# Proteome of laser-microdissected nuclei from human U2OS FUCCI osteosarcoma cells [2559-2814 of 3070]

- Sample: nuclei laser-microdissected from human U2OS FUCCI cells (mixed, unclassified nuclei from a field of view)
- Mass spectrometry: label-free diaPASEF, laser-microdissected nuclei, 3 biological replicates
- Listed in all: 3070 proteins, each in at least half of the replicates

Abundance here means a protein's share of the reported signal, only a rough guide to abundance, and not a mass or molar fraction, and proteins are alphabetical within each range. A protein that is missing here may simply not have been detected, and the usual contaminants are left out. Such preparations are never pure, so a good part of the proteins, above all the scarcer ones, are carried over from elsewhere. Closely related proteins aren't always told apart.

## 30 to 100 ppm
symbol	protein	usual location
ABCD3	ATP-binding cassette sub-family D member 3	peroxisome
ABI1	Abl interactor 1	cytoplasm and nucleus
ACAA1	3-ketoacyl-CoA thiolase, peroxisomal	peroxisome
ACBD3	Golgi resident protein GCP60	Golgi and mitochondrion
AHDC1	Transcription factor Gibbin	nucleus and chromosome
AK6	Adenylate kinase isoenzyme 6	cytoplasm and nucleus
AKR7A2	Aflatoxin B1 aldehyde reductase member 2	mitochondrion and Golgi
ALG9	Alpha-1,2-mannosyltransferase ALG9	endoplasmic reticulum
AMPD2	AMP deaminase 2	
ANAPC4	Anaphase-promoting complex subunit 4	nucleus
AP1S1	AP-1 complex subunit sigma-1A	Golgi and cytoplasmic vesicle membrane
ARFGAP1	ADP-ribosylation factor GTPase-activating protein 1	cytoplasm and Golgi
ARHGAP1	Rho GTPase-activating protein 1	cytoplasm
ARL1	ADP-ribosylation factor-like protein 1	Golgi and membrane
ARPC1B	Actin-related protein 2/3 complex subunit 1B	cytoplasm and cytoskeleton
ASF1A	Histone chaperone ASF1A	nucleus and chromosome
ATAD3A	ATPase family AAA domain-containing protein 3A	mitochondrion
ATG3	Ubiquitin-like-conjugating enzyme ATG3	cytoplasm
ATP1B3	Sodium/potassium-transporting ATPase subunit beta-3	apical cell membrane and basolateral cell membrane
ATP6AP2	Renin receptor	endoplasmic reticulum and lysosome
BAG3	BAG family molecular chaperone regulator 3	nucleus and cytoplasm
BAG5	BAG family molecular chaperone regulator 5	
BPNT2	Golgi-resident adenosine 3',5'-bisphosphate 3'-phosphatase	Golgi
BRCA1	Breast cancer type 1 susceptibility protein	nucleus and chromosome
BRD2	Bromodomain-containing protein 2	nucleus and chromosome
BRD7	Bromodomain-containing protein 7	nucleus and chromosome
C1orf52	UPF0690 protein C1orf52	
C8orf33	UPF0488 protein C8orf33	
CACTIN	Splicing factor Cactin	nucleus and cytoplasm
CAPN1	Calpain-1 catalytic subunit	cytoplasm and cell membrane
CAPNS1	Calpain small subunit 1	cytoplasm and cell membrane
CBR1	Carbonyl reductase [NADPH] 1	cytoplasm
CBX4	E3 SUMO-protein ligase CBX4	nucleus
CCDC9B	Coiled-coil domain-containing protein 9B	
CCNB1	G2/mitotic-specific cyclin-B1	cytoplasm and nucleus
CCNC	Cyclin-C	nucleus
CCND2	G1/S-specific cyclin-D2	nucleus and cytoplasm
CCNT2	Cyclin-T2	cytoplasm and perinuclear region
CDK8/CDK19	Cyclin-dependent kinase 8	nucleus
CENPI	Centromere protein I	nucleus and chromosome
CIP2A	Protein CIP2A	cytoplasm and chromosome
CLK1	Dual specificity protein kinase CLK1	nucleus
CLPTM1L	Lipid scramblase CLPTM1L	endoplasmic reticulum
COASY	Bifunctional coenzyme A synthase	cytoplasm and mitochondrion
COG1	Conserved oligomeric Golgi complex subunit 1	Golgi
COG4	Conserved oligomeric Golgi complex subunit 4	cytoplasm and cytosol
COPS7B	COP9 signalosome complex subunit 7b	cytoplasm and nucleus
CORO7	Coronin-7	Golgi and cytoplasmic vesicle
CPD	Carboxypeptidase D	cell membrane
CRMP1	Dihydropyrimidinase-related protein 1	cytoplasm and cytoskeleton
CRYZL1	Quinone oxidoreductase-like protein 1	early endosome
CXXC1	CXXC-type zinc finger protein 1	nucleus
CYB5B	Cytochrome b5 type B	mitochondrion
CYTH3	Cytohesin-3	cytoplasm and cytosol
DCTN4	Dynactin subunit 4	cytoplasm and cytoskeleton
DDX12P	Putative ATP-dependent DNA helicase DDX12	nucleus
DHFR	Dihydrofolate reductase	mitochondrion and cytoplasm
DNAJB12	DnaJ homolog subfamily B member 12	endoplasmic reticulum and nucleus
DNAJB4	DnaJ homolog subfamily B member 4	cytoplasm and cell membrane
DNAJC13	DnaJ homolog subfamily C member 13	early endosome and early endosome membrane
DNAJC19	Mitochondrial import inner membrane translocase subunit TIM14	mitochondrion
DNPEP	Aspartyl aminopeptidase	cytoplasm
DSN1	Kinetochore-associated protein DSN1 homolog	nucleus and chromosome
DUS3L	tRNA-dihydrouridine(47) synthase [NAD(P)(+)]-like	
ECT2	Protein ECT2	nucleus and cytoplasm
EEA1	Early endosome antigen 1	cytoplasm and early endosome membrane
EEF1E1	Eukaryotic translation elongation factor 1 epsilon-1	cytoplasm and cytosol
EFHD2	EF-hand domain-containing protein D2	membrane raft
EHBP1L1	EH domain-binding protein 1-like protein 1	endosome
ENAH	Protein enabled homolog	cytoplasm and cytoskeleton
ERC1	ELKS/Rab6-interacting/CAST family member 1	cytoplasm and cytoskeleton
ERCC6	DNA excision repair protein ERCC-6	nucleus and chromosome
ERO1A	ERO1-like protein alpha	endoplasmic reticulum and Golgi
EXOC2	Exocyst complex component 2	midbody and midbody ring
FAM111B	Serine protease FAM111B	
FAM91A1	Protein FAM91A1	Golgi and cytoplasmic vesicle
FTH1	Ferritin heavy chain	cytoplasm and lysosome
FTO	Alpha-ketoglutarate-dependent dioxygenase FTO	nucleus and cytoplasm
G3BP2	Ras GTPase-activating protein-binding protein 2	cytoplasm and stress granule
GABARAPL2	Gamma-aminobutyric acid receptor-associated protein-like 2	cytoplasmic vesicle and autophagosome
GCFC2	Intron Large complex component GCFC2	nucleus and nucleoplasm
GFUS	GDP-L-fucose synthase	
GLE1	mRNA export factor GLE1	nucleus and cytoplasm
GMPPB	Mannose-1-phosphate guanylyltransferase catalytic subunit beta	cytoplasm
GNL3L	Guanine nucleotide-binding protein-like 3-like protein	nucleus and nucleolus
GOPC	Golgi-associated PDZ and coiled-coil motif-containing protein	cytoplasm and Golgi
GPAA1	GPI-anchor transamidase component GPAA1	endoplasmic reticulum
GPATCH8	G patch domain-containing protein 8	
GTF2H1	General transcription factor IIH subunit 1	nucleus
GTF2H3	General transcription factor IIH subunit 3	nucleus
GTF2H4	General transcription factor IIH subunit 4	nucleus
H2AC4/H2AC25/H2AC6	Histone H2A type 1-B/E	nucleus and chromosome
HMGA2	High mobility group protein HMGI-C	nucleus
HMGN4	High mobility group nucleosome-binding domain-containing protein 4	nucleus
HOXB9	Homeobox protein Hox-B9	nucleus
HPF1	Histone PARylation factor 1	chromosome and nucleus
HS2ST1	Heparan sulfate 2-O-sulfotransferase 1	Golgi
HSD17B11	Estradiol 17-beta-dehydrogenase 11	endoplasmic reticulum and lipid droplet
HSDL2	Hydroxysteroid dehydrogenase-like protein 2	peroxisome and mitochondrion
HSF1	Heat shock factor protein 1	nucleus and cytoplasm
HTATIP2	Protein HTATIP2	cytoplasm
IDE	Insulin-degrading enzyme	cytoplasm and cytosol
IGBP1	Immunoglobulin-binding protein 1	cytoplasm
INTS3	Integrator complex subunit 3	nucleus and cytoplasm
INTS8	Integrator complex subunit 8	nucleus and chromosome
ITGB7	Integrin beta-7	cell membrane
KDM4A	Lysine-specific demethylase 4A	nucleus
LCLAT1	Lysocardiolipin acyltransferase 1	endoplasmic reticulum
LENG1	Leukocyte receptor cluster member 1	
LLGL1	Lethal(2) giant larvae protein homolog 1	early endosome membrane and Golgi
LPCAT3	Lysophospholipid acyltransferase 5	endoplasmic reticulum
LSM4	U6 snRNA-associated Sm-like protein LSm4	nucleus
LYRM7	Complex III assembly factor LYRM7	mitochondrion
MAGED1	Melanoma-associated antigen D1	cytoplasm and cell membrane
MAP1B	Microtubule-associated protein 1B	cytoplasm and cytoskeleton
MAP2K3	Dual specificity mitogen-activated protein kinase kinase 3	
MAPK14	Mitogen-activated protein kinase 14	cytoplasm and nucleus
MAPK8	Mitogen-activated protein kinase 8	cytoplasm and nucleus
MASTL	Serine/threonine-protein kinase greatwall	cytoplasm and cytoskeleton
MCAM	Cell surface glycoprotein MUC18	membrane
MED15	Mediator of RNA polymerase II transcription subunit 15	cytoplasm and nucleus
MED30	Mediator of RNA polymerase II transcription subunit 30	nucleus
MED6	Mediator of RNA polymerase II transcription subunit 6	nucleus
MESD	LRP chaperone MESD	endoplasmic reticulum
METTL1	tRNA (guanine-N(7)-)-methyltransferase	nucleus
MGA	MAX gene-associated protein	nucleus
MGME1	Mitochondrial genome maintenance exonuclease 1	mitochondrion
MIA3	Transport and Golgi organization protein 1 homolog	endoplasmic reticulum
MIER1	Mesoderm induction early response protein 1	nucleus and cytoplasm
MPHOSPH8	M-phase phosphoprotein 8	nucleus and chromosome
MRPL20	Large ribosomal subunit protein bL20m	mitochondrion
MRPL44	Large ribosomal subunit protein mL44	mitochondrion
MRPL45	Large ribosomal subunit protein mL45	mitochondrion
MRPL50	Large ribosomal subunit protein mL50	mitochondrion
MRPS15	Small ribosomal subunit protein uS15m	mitochondrion
MSI2	RNA-binding protein Musashi homolog 2	cytoplasm
MTPN	Myotrophin	cytoplasm and nucleus
MTX2	Metaxin-2	mitochondrion
MYL3	Myosin light chain 3	
MYO1B	Unconventional myosin-Ib	
NCOA1	Nuclear receptor coactivator 1	nucleus
NDC1	Nucleoporin NDC1	nucleus and nuclear pore complex
NDRG1	Protein NDRG1	cytoplasm and cytosol
NDUFA6	NADH dehydrogenase [ubiquinone] 1 alpha subcomplex subunit 6	mitochondrion
NEK9	Serine/threonine-protein kinase Nek9	cytoplasm and nucleus
NFIC	Nuclear factor 1 C-type	nucleus
NFKB2	Nuclear factor NF-kappa-B p100 subunit	nucleus and cytoplasm
NHERF2	Na(+)/H(+) exchange regulatory cofactor NHE-RF2	endomembrane system and nucleus
NKTR	NK-tumor recognition protein	cell membrane
NLN	Neurolysin, mitochondrial	mitochondrion and cytoplasm
NOA1	Nitric oxide-associated protein 1	mitochondrion
NOL8	Nucleolar protein 8	nucleus and nucleolus
NRDE2	Nuclear exosome regulator NRDE2	nucleus and nucleolus
NSL1	Kinetochore-associated protein NSL1 homolog	nucleus and chromosome
NT5DC1	5'-nucleotidase domain-containing protein 1	
NTHL1	Endonuclease III-like protein 1	nucleus and mitochondrion
NUBP2	Cytosolic Fe-S cluster assembly factor NUBP2	nucleus and cytoplasm
NUFIP2	FMR1-interacting protein NUFIP2	nucleus and cytoplasm
OSTF1	Osteoclast-stimulating factor 1	cytoplasm
P3H3	Prolyl 3-hydroxylase 3	endoplasmic reticulum
P3H4	Endoplasmic reticulum protein SC65	endoplasmic reticulum
P4HA1	Prolyl 4-hydroxylase subunit alpha-1	endoplasmic reticulum
PARVG	Gamma-parvin	cell junction and focal adhesion
PCID2	PCI domain-containing protein 2	cytoplasm and nucleus
PDLIM2	PDZ and LIM domain protein 2	cytoplasm and nucleus
PDXK	Pyridoxal kinase	cytoplasm and cytosol
PGM2L1	Glucose 1,6-bisphosphate synthase	cytoplasm and cytosol
PHLDB1	Pleckstrin homology-like domain family B member 1	
PHRF1	PHD and RING finger domain-containing protein 1	
PI4K2A	Phosphatidylinositol 4-kinase type 2-alpha	Golgi and membrane raft
PIAS4	E3 SUMO-protein ligase PIAS4	nucleus and pml body
PIH1D1	PIH1 domain-containing protein 1	nucleus
PITHD1	PITH domain-containing protein 1	cytoplasm
PKN2	Serine/threonine-protein kinase N2	cytoplasm and nucleus
PMF1	Polyamine-modulated factor 1	nucleus and chromosome
POP4	Ribonuclease P protein subunit p29	nucleus and nucleolus
PPIC	Peptidyl-prolyl cis-trans isomerase C	cytoplasm
PPIL3	Peptidyl-prolyl cis-trans isomerase-like 3	
PPP1R7	Protein phosphatase 1 regulatory subunit 7	nucleus
PPP2R1B	Serine/threonine-protein phosphatase 2A 65 kDa regulatory subunit A beta isoform	
PPP2R5E	Serine/threonine-protein phosphatase 2A 56 kDa regulatory subunit epsilon isoform	cytoplasm
PRC1	Protein regulator of cytokinesis 1	nucleus and cytoplasm
PREP	Prolyl endopeptidase	cytoplasm
PRKACA	cAMP-dependent protein kinase catalytic subunit alpha	cytoplasm and cell membrane
PRKAG1	5'-AMP-activated protein kinase subunit gamma-1	
PRKCA	Protein kinase C alpha type	cytoplasm and cell membrane
PURB	Transcriptional regulator protein Pur-beta	nucleus
PYCR3	Pyrroline-5-carboxylate reductase 3	cytoplasm
PYGO2	Pygopus homolog 2	nucleus
RAB34	Ras-related protein Rab-34	cytoplasm and Golgi
RAD1	Cell cycle checkpoint protein RAD1	nucleus
RBM15B	Putative RNA-binding protein 15B	nucleus and nucleoplasm
RBM38	RNA-binding protein 38	cytoplasm and cytosol
RBMS1	RNA-binding motif, single-stranded-interacting protein 1	nucleus
RBMX2	RNA-binding motif protein, X-linked 2	nucleus
RELA	Transcription factor p65	nucleus and cytoplasm
RERE	Arginine-glutamic acid dipeptide repeats protein	nucleus
RFX1	MHC class II regulatory factor RFX1	nucleus
RPS6KA4	Ribosomal protein S6 kinase alpha-4	nucleus
RSBN1L	Lysine-specific demethylase RSBN1L	nucleus
RTCA	RNA 3'-terminal phosphate cyclase	nucleus and nucleoplasm
RUNX1	Runt-related transcription factor 1	nucleus
SAMD1	Sterile alpha motif domain-containing protein 1	nucleus and chromosome
SCARB2	Lysosome membrane protein 2	lysosome
SDE2	Splicing regulator SDE2	nucleus and cytoplasm
SEC13	Protein SEC13 homolog	cytoplasmic vesicle and copii-coated vesicle membrane
SEPTIN10	Septin-10	cytoplasm and cytoskeleton
SFSWAP	Splicing factor, suppressor of white-apricot homolog	nucleus
SH3KBP1	SH3 domain-containing kinase-binding protein 1	cytoplasm and cytoskeleton
SHMT1	Serine hydroxymethyltransferase, cytosolic	cytoplasm
SHPRH	E3 ubiquitin-protein ligase SHPRH	
SIRT6	NAD-dependent protein deacylase sirtuin-6	nucleus and chromosome
SLU7	Pre-mRNA-splicing factor SLU7	nucleus and cytoplasm
SLX4	Structure-specific endonuclease subunit SLX4	nucleus
SMARCAL1	SWI/SNF-related matrix-associated actin-dependent regulator of chromatin subfamily A-like protein 1	nucleus
SNAP23	Synaptosomal-associated protein 23	cell membrane and synapse
SNF8	Vacuolar-sorting protein SNF8	cytoplasm and endosome membrane
SNX5	Sorting nexin-5	endosome and early endosome
SS18	Protein SSXT	nucleus
STX5	Syntaxin-5	endoplasmic reticulum and Golgi
SUMO2	Small ubiquitin-related modifier 2	nucleus and pml body
SUPT7L	STAGA complex 65 subunit gamma	nucleus
TAP2	Antigen peptide transporter 2	endoplasmic reticulum
TGIF2LY/TGIF2LX	Homeobox protein TGIF2LY	nucleus
TIMM23/TIMM23B	Mitochondrial import inner membrane translocase subunit Tim23	mitochondrion
TIMM50	Mitochondrial import inner membrane translocase subunit TIM50	mitochondrion and nucleus
TJP2	Tight junction protein 2	cell junction and adherens junction
TLE3	Transducin-like enhancer protein 3	nucleus
TLK1	Serine/threonine-protein kinase tousled-like 1	nucleus
TM9SF3	Transmembrane 9 superfamily member 3	membrane
TMED1	Transmembrane emp24 domain-containing protein 1	cell membrane and endoplasmic reticulum
TMOD3	Tropomodulin-3	cytoplasm and cytoskeleton
TMX4	Thioredoxin-related transmembrane protein 4	nucleus and endoplasmic reticulum
TOP3A	DNA topoisomerase 3-alpha	mitochondrion
TPD52L2	Tumor protein D54	
TSPYL2	Testis-specific Y-encoded-like protein 2	nucleus and cytoplasm
TTLL12	Tubulin--tyrosine ligase-like protein 12	cytoplasm and midbody
TUT1	Speckle targeted PIP5K1A-regulated poly(A) polymerase	nucleus and nucleolus
TXNDC12	Thioredoxin domain-containing protein 12	endoplasmic reticulum
UBE2N	Ubiquitin-conjugating enzyme E2 N	nucleus and cytoplasm
UBE2T	Ubiquitin-conjugating enzyme E2 T	nucleus
UBE4A	Ubiquitin conjugation factor E4 A	cytoplasm
UBQLN2	Ubiquilin-2	cytoplasm and nucleus
USP15	Ubiquitin carboxyl-terminal hydrolase 15	cytoplasm and nucleus
VAMP2/VAMP3	Vesicle-associated membrane protein 2	cytoplasmic vesicle and secretory vesicle
VAMP7	Vesicle-associated membrane protein 7	cytoplasmic vesicle and secretory vesicle membrane
VBP1	Prefoldin subunit 3	cytoplasm and nucleus
VPS36	Vacuolar protein-sorting-associated protein 36	cytoplasm and endosome
VRK2	Serine/threonine-protein kinase VRK2	cytoplasm and endoplasmic reticulum
WAC	WW domain-containing adapter protein with coiled-coil	nucleus
WFS1	Wolframin	endoplasmic reticulum and cytoplasmic vesicle
ZBTB1	Zinc finger and BTB domain-containing protein 1	nucleus and nucleoplasm
ZC3H8	Zinc finger CCCH domain-containing protein 8	nucleus
ZMIZ1	Zinc finger MIZ domain-containing protein 1	nucleus and nucleoplasm
ZNF384	Zinc finger protein 384	nucleus
ZWINT	Outer kinetochore KNL1 complex subunit ZWINT	nucleus and chromosome